Gly-Ile-Arg

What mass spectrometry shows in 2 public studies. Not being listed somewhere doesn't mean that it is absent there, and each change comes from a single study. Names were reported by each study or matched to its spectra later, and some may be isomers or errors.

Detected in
• cecal contents (Mus musculus); 1 study
• cecal contents (Mus musculus with Eggerthella lenta); 1 study
• large intestine contents (Mus musculus); 1 study
• large intestine contents (Mus musculus with Eggerthella lenta); 1 study
• small intestine contents (Mus musculus); 1 study
• small intestine contents (Mus musculus with Eggerthella lenta); 1 study
• small intestine lumen (microbial community with Homo sapiens); 1 study
• stool (microbial community with Homo sapiens); 1 study